# Homo sapiens RAB24, Ras-related protein Rab-24 (entries 1 to 202 of 404)

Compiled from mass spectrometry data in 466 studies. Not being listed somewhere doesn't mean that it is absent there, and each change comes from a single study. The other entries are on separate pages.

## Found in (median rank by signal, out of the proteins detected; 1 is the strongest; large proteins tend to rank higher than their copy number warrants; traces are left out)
• CA1 region of hippocampus  #700 of 5300 (1 study)
• entorhinal cortex  #690 of 4800 (1 study)
• anterior lens capsule  #1000 of 5500 (1 study)
• blood neutrophils  #960 of 3500 (10 studies, middle half 800 to 1200)
• CD34+ hematopoietic stem/progenitor cells  #1400 of 7000 (1 study)
• stratum corneum  #1100 of 3500 (1 study)
• intermediate monocytes  #1200 of 4100 (1 study)
• neutrophils  #1100 of 3100 (4 studies, 600 to 1400)
• neurons  #1500 of 5800 (1 study)
• iPSC-derived microglia  #1600 of 6500 (3 studies, 1500 to 3300)
• hippocampus  #1500 of 5000 (2 studies, 670 to 2400)
• double-positive cells  #1600 of 5800 (1 study)
• kidney  #1900 of 6400 (1 study)
• prefrontal cortex  #2200 of 8500 (1 study)
• iPSC-derived cortical neurons  #1600 of 4600 (1 study)
• perirhinal cortex  #1700 of 4900 (1 study)
• retinal pigment epithelium  #2100 of 7100 (1 study)
• macrophages  #1600 of 3900 (1 study)
• gingival crevicular fluid (Homo sapiens with microbial community)  #1300 of 2500 (1 study)
• sputum  #1300 of 2600 (1 study)
• SK-N-BE(2) cells  #2500 of 7600 (1 study)
• temporal cortex  #2000 of 4800 (2 studies, 1800 to 2200)
• pheochromocytoma cells  #1800 of 3600 (1 study)
• adrenal gland  #2300 of 6300 (3 studies, 1800 to 3300)
• differentiated neural progenitor cells  #2300 of 5900 (1 study)
• MM.1S cells  #2400 of 6100 (6 studies, 1800 to 3100)
• KCNR cells  #2800 of 8700 (1 study)
• NCI-H660 cells  #3000 of 9500 (1 study)
• cardiac microtissue  #1800 of 3300 (1 study)
• thyroid gland  #2000 of 4000 (1 study)
• VCaP cells  #2500 of 6300 (2 studies, 2300 to 2600)
• uterine fluid  #1600 of 2400 (1 study)
• SK-MEL-2 cells  #2600 of 6600 (1 study)
• placenta barrier model  #2700 of 7000 (1 study)
• left ventricle  #2500 of 6200 (3 studies, 2500 to 2700)
• monocytes  #1700 of 2800 (1 study)
• monocytes (Homo sapiens with Zika virus)  #1700 of 2800 (1 study)
• hippocampal graft (Homo sapiens with Mus musculus)  #2800 of 7600 (1 study)
• iPSC-derived midbrain dopaminergic neurons  #2600 of 6800 (2 studies, 1700 to 3600)
• neural progenitor cells  #2600 of 6700 (2 studies, 2100 to 3100)
• kidney tubulointerstitium  #2700 of 6800 (1 study)
• right atrial appendage  #2100 of 3900 (1 study)
• high-grade glioma  #2300 of 4600 (1 study)
• MUTZ-3 cells  #2200 of 4200 (1 study)
• myocardium  #2600 of 6000 (1 study)
• kidney tubules  #2400 of 5000 (1 study)
• LX-2 cells  #3000 of 7300 (2 studies, 2500 to 3400)
• 22Rv1 cells  #2800 of 6300 (4 studies, 2700 to 4100)
• heart  #2300 of 4200 (3 studies, 1000 to 2600)
• middle temporal gyrus  #2000 of 3200 (1 study)
• interventricular septum  #2600 of 5400 (1 study)
• coronary artery smooth muscle cells  #2300 of 4000 (1 study)
• diffuse intrinsic pontine glioma cells  #2000 of 3300 (1 study)
• cortical organoids  #2500 of 4900 (3 studies, 2300 to 3200)
• OVCAR-8 cells  #2800 of 6000 (1 study)
• astrocytes (Homo sapiens with Human immunodeficiency virus 1 with Severe acute respiratory syndrome coronavirus 2)  #2700 of 5600 (1 study)
• astrocytes  #2700 of 5600 (1 study)
• T cells  #2600 of 5300 (2 studies, 2300 to 2800)
• peripheral blood mononuclear cells  #2800 of 6100 (4 studies, 2000 to 3900)
• bone marrow plasma cells  #2300 of 3900 (1 study)
• MCF7 and T47D cells  #3100 of 7400 (1 study)
• THP-1 macrophages  #2700 of 5500 (2 studies, 2600 to 2800)
• mobilized peripheral blood CD34+ cells  #3300 of 8300 (1 study)
• AML blasts  #2800 of 5800 (2 studies, 2100 to 3500)
• iPSC-derived neurons  #3200 of 7500 (2 studies, 2800 to 3500)
• cerebellum  #2300 of 3700 (3 studies, 2000 to 2500)
• Flp-In T-REx 293 cells  #3400 of 8300 (1 study)
• T47D cells  #2300 of 3800 (3 studies, 2000 to 3700)
• sensorimotor cortex  #2100 of 3200 (1 study)
• OV231 cells  #3200 of 7200 (1 study)
• MAST109 cells  #3500 of 8700 (1 study)
• astrocytes (Homo sapiens with Severe acute respiratory syndrome coronavirus 2)  #2800 of 5600 (1 study)
• K029A cells  #3000 of 6300 (1 study)
• skin tumor  #3000 of 6500 (1 study)
• soleus muscle  #2200 of 3600 (1 study)
• pericytes  #3000 of 6500 (1 study)
• craniopharyngioma  #2700 of 5300 (1 study)
• skin organoid epidermis  #3200 of 7100 (1 study)
• temporal lobe  #2300 of 3800 (1 study)
• MEG-01 cells  #3200 of 7300 (2 studies, 2300 to 4200)
• N/TERT-1 keratinocytes  #3200 of 6900 (1 study)
• osteoblasts  #3200 of 7100 (1 study)
• skin  #2600 of 4800 (3 studies, 1900 to 3300)
• brainstem  #2400 of 4000 (1 study)
• liver spheroids  #3000 of 5900 (1 study)
• head and neck squamous cell carcinoma tumor  #3700 of 9200 (1 study)
• medulloblastoma  #3500 of 8200 (1 study)
• bronchoalveolar lavage fluid  #2600 of 4600 (1 study)
• iPSC-derived dopaminergic neurons  #3700 of 8800 (1 study)
• medulloblastoma tumor  #3600 of 8300 (1 study)
• A549-ACE2 cells  #3100 of 6300 (1 study)
• kidney cortex  #3100 of 6200 (1 study)
• A673 cells  #3100 of 6300 (1 study)
• microglia  #3400 of 7200 (1 study)
• A549-ACE2 cells (Homo sapiens with Severe acute respiratory syndrome coronavirus 2)  #3100 of 6300 (1 study)
• osteosarcoma cells  #3300 of 7100 (1 study)
• HMy2.C1R cells  #3500 of 7700 (1 study)
• pleura  #3000 of 5500 (1 study)
• CD4+ CAR-T cells  #2800 of 5100 (1 study)
• cerebral cortex  #2900 of 5500 (3 studies, 2100 to 3300)
• cerebral organoids  #3400 of 7200 (4 studies, 3200 to 4200)
• MDA-MB-415 cells  #2600 of 4000 (1 study)
• myotubes  #2800 of 4800 (1 study)
• foreskin fibroblasts  #3400 of 7200 (1 study)
• SK-MEL-147 cells  #3600 of 8000 (1 study)
• Mast97 cells  #3800 of 8700 (1 study)
• SEM cells  #3700 of 8100 (1 study)
• 293T cells  #3500 of 7600 (1 study)
• OVSAHO cells  #2900 of 5000 (1 study)
• substantia nigra  #2900 of 5000 (2 studies, 2200 to 3600)
• left atrium  #3000 of 5300 (1 study)
• IMR-90 cells  #3500 of 7500 (1 study)
• NB1 cells  #3800 of 8300 (2 studies, 3200 to 4300)
• breast tumor  #3100 of 5800 (2 studies, 2300 to 4000)
• giant cell tumor of bone cells  #3500 of 7000 (1 study)
• bone marrow mesenchymal stem cells  #3500 of 7100 (1 study)
• pericytes (Homo sapiens with Severe acute respiratory syndrome coronavirus 2)  #3300 of 6500 (1 study)
• AML cells  #3200 of 6000 (3 studies, 2800 to 3400)
• thoracic aorta  #3400 of 6800 (1 study)
• HEK293 cells  #3500 of 7300 (23 studies, middle half 2800 to 4000)
• 293T cells (Homo sapiens with Severe acute respiratory syndrome coronavirus 2)  #3600 of 7600 (1 study)
• SH-SY5Y cells  #3800 of 8400 (9 studies, middle half 3500 to 4300)
• SNU-387 cells  #3300 of 6300 (2 studies, 2300 to 4400)
• Huh7 cells (Homo sapiens with Severe acute respiratory syndrome coronavirus 2)  #3700 of 7600 (1 study)
• K562 cells  #3500 of 6900 (15 studies, middle half 3000 to 3800)
• pericytes (Homo sapiens with Human immunodeficiency virus 1 with Severe acute respiratory syndrome coronavirus 2)  #3400 of 6500 (1 study)
• MFM223 and MDA-MB-231 cells  #3500 of 6900 (1 study)
• organotypic epidermis  #3500 of 6700 (1 study)
• BE(2)-C cells  #3700 of 7400 (1 study)
• liver  #3100 of 5400 (4 studies, 2500 to 3500)
• iPSC-derived neural cells  #3900 of 8300 (1 study)
• BT-474 cells  #3800 of 7700 (2 studies, 3500 to 4000)
• SK-MEL-28 cells  #4500 of 11000 (1 study)
• tonsil  #3000 of 5000 (1 study)
• telencephalic organoids  #3300 of 5900 (1 study)
• iPSC-derived cardiomyocytes  #3500 of 6500 (3 studies, 3300 to 6900)
• HLE-B3 cells  #2900 of 4600 (1 study)
• brain  #3000 of 4900 (4 studies, 1700 to 3700)
• Huh7 cells (Homo sapiens with SARS coronavirus)  #3500 of 6500 (1 study)
• right atrium  #3200 of 5300 (1 study)
• KM12C cells  #3600 of 6800 (1 study)
• CD4+ T cells  #3800 of 7700 (2 studies, 3400 to 4300)
• proximal tubular epithelial cells  #3500 of 6400 (1 study)
• mesenchymal stem cells  #3700 of 7200 (2 studies, 2800 to 4600)
• LNCaP cells  #3500 of 6600 (3 studies, 2900 to 4400)
• HT-1080 cells  #4000 of 8200 (3 studies, 2400 to 5200)
• pancreatic islets  #3700 of 6900 (1 study)
• prostate cancer cells  #4300 of 9600 (1 study)
• skeletal muscle  #2900 of 4400 (4 studies, 1400 to 3000)
• pancreatic cancer cells  #3400 of 5900 (2 studies, 2100 to 4700)
• umbilical vein endothelial cells  #3600 of 6500 (1 study)
• articular chondrocytes  #3800 of 7200 (1 study)
• iPSC-derived retinal pigment epithelium  #3900 of 7600 (1 study)
• HEK293 Flp-In cells  #4100 of 8400 (1 study)
• KM12SM cells  #3600 of 6700 (1 study)
• iPSC-derived cardioids  #3000 of 4600 (1 study)
• MRC-5 cells (Homo sapiens with Simian adenovirus Y25 with Severe acute respiratory syndrome coronavirus 2)  #3400 of 5900 (1 study)
• induced neurons  #4000 of 8000 (2 studies, 3800 to 4100)
• MRC-5 cells  #3400 of 5900 (1 study)
• A549-hACE2 cells  #3700 of 6700 (1 study)
• Jurkat cells  #3900 of 7500 (7 studies, 3000 to 4800)
• TT cells  #4100 of 8100 (1 study)
• A549-hACE2 cells (Homo sapiens with Severe acute respiratory syndrome coronavirus 2)  #3700 of 6700 (1 study)
• leukemic stem/progenitor cells  #4000 of 7800 (1 study)
• H460 cells  #3700 of 6500 (1 study)
• KBM-7 cells  #4000 of 7500 (1 study)
• SW620 cells  #3900 of 7200 (2 studies, 3500 to 4300)
• Flp-In 293 cells  #4000 of 7700 (1 study)
• HEL cells  #3400 of 5500 (1 study)
• HEK293T cells  #3900 of 7200 (14 studies, middle half 3400 to 4300)
• HAP1 cells  #3900 of 7200 (8 studies, middle half 3600 to 4200)
• SaOS-2 cells  #3400 of 5400 (2 studies, 2400 to 4400)
• Huh7 cells  #4000 of 7600 (7 studies, 2500 to 5300)
• brain organoids (Homo sapiens with Oropouche virus)  #3400 of 5200 (1 study)
• SK-OV-3 cells  #3200 of 4800 (1 study)
• ARPE-19 cells  #4200 of 8300 (1 study)
• BLM cells  #4100 of 7700 (1 study)
• peripheral blood AML blasts  #3500 of 5500 (1 study)
• MV4-11 cells  #4000 of 7400 (3 studies, 3300 to 4100)
• heart left ventricle  #3800 of 6800 (2 studies, 3000 to 4600)
• DKFZ-BT66 cells  #3600 of 5700 (1 study)
• lung microvascular endothelial cells  #3200 of 4600 (1 study)
• pancreatic neuroendocrine neoplasm  #3900 of 7000 (1 study)
• SW1463 cells  #4400 of 8600 (1 study)
• CD8+ CAR-T cells  #3800 of 6400 (1 study)
• PSN1 cells  #4500 of 8900 (1 study)
• MOLM-13 cells  #3900 of 6600 (2 studies, 2600 to 5200)
• iPSC-derived astrocytes  #3900 of 6800 (4 studies, 2200 to 4800)
• SK-N-BE(2)-C cells  #3300 of 4700 (1 study)
• HL-60 cells  #3300 of 4800 (2 studies, 2600 to 4000)
• GAMG cells  #4000 of 7000 (2 studies, 3800 to 4200)
• valve interstitial cells  #4200 of 7600 (1 study)
• LS174T cells  #3700 of 6000 (1 study)
• lymphoma cell lines  #4600 of 9100 (1 study)
• MIA PaCa-2 cells  #4000 of 6800 (3 studies, 3500 to 5100)
• sperm  #3400 of 5000 (3 studies, 3200 to 5100)
• THP-1 cells  #3500 of 5300 (4 studies, 1400 to 4500)
• Huh7 cells (Homo sapiens with MERS coronavirus)  #4000 of 6900 (1 study)
• glioblastoma cells  #4100 of 7200 (3 studies, 3800 to 4200)
• MDA-MB-231 cells  #4400 of 8200 (6 studies, 3400 to 5200)
• aortic smooth muscle cells  #3500 of 5300 (1 study)
• RKO cells  #4100 of 7100 (4 studies, 3300 to 4300)